# Rattus norvegicus Selenos (Selenoprotein S)

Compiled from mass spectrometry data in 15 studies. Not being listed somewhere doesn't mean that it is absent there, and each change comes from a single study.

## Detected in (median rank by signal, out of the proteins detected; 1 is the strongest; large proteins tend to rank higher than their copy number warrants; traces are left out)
- glomerulus | rank 1500 of 6200 (1 study)
- kidney tubules | rank 1700 of 5900 (1 study)
- spinal cord | rank 2800 of 6000 (2 studies, 2400 to 3100)
- submandibular gland | rank 2500 of 4700 (1 study)
- R28 cells | rank 2400 of 4200 (1 study)
- INS-1E cells | rank 4000 of 10000 (1 study)
- cardiomyocytes | rank 2700 of 4000 (1 study)
- cultured neuronal cells | rank 3600 of 6300 (1 study)
- primitive heart tube | rank 4000 of 7100 (1 study)
- trigeminal ganglion | rank 3300 of 4800 (1 study)
- heart primordium | rank 4200 of 7200 (1 study)
- bone marrow mesenchymal stromal cells | rank 4400 of 7300 (1 study)
- right atrium | rank 4000 of 5700 (1 study)
- neurointermediate lobe of pituitary | rank 4600 of 7300 (2 studies, 4200 to 5100)

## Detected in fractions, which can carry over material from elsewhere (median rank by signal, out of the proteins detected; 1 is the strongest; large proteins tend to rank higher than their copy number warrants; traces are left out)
- INS-1E cells, membranes | rank 2100 of 9300 (1 study)

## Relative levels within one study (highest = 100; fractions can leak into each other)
- fractions of INS-1E cells: membranes 100, whole 39, nucleus 19

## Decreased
- primary cells from DMBA-induced mammary tumours of female Wistar rats, expanded in culture | 3D spheroid culture vs 2D monolayer culture | quantified only in 2D monolayer (n=5)

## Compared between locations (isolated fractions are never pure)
- Rattus norvegicus INS-1E cells | membrane fraction vs total lysate | 2.1× higher (n=3)
- Rattus norvegicus INS-1E cells | nucleus vs total lysate | 2.1× lower (n=3)